Title: Nrf2 knockout versus wild-type mouse intestinal organoids: mitochondria-enriched fraction

Nrf2 is a transcription factor that controls a large set of antioxidant, glutathione and drug-metabolism genes. Early-passage intestinal organoids were grown from crypts of Nrf2-knockout and wild-type C57BL/6 mice. Mitochondria-enriched fractions were prepared and compared by label-free proteomics.

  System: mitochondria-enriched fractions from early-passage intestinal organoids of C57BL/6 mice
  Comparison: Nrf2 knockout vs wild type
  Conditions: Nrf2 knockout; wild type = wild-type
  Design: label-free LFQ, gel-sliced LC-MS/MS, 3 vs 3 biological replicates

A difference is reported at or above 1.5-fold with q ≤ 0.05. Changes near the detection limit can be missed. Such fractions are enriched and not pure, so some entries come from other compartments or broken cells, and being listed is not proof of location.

Of 2543 proteins tested, none was higher and 7 lower in “Nrf2 knockout” than in “wild type”.

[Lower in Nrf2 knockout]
  Ces1f [Q91WU0] | 83×, 3/3 agree
  Cbr3 [Q8K354] | 19×, 3/3 agree
  Gstm1 [P10649] | 8.4×, 3/3 agree
  Abcc3 [B2RX12] | 6.5×, 3/3 agree
  Gstm3 [P19639] | 5.6×, 3/3 agree
  Ugdh [O70475] | 4.2×, 3/3 agree
  Ero1a [Q8R180] | 4.2×, 3/3 agree

The proteins found to change are all lower without Nrf2, and most are detoxification enzymes: carboxylesterase 1F, carbonyl reductase 3, Gstm1 and Gstm3, the efflux pump Abcc3 and UDP-glucose dehydrogenase, which supplies the substrate for glucuronidation. This pattern fits the loss of basal Nrf2-driven transcription.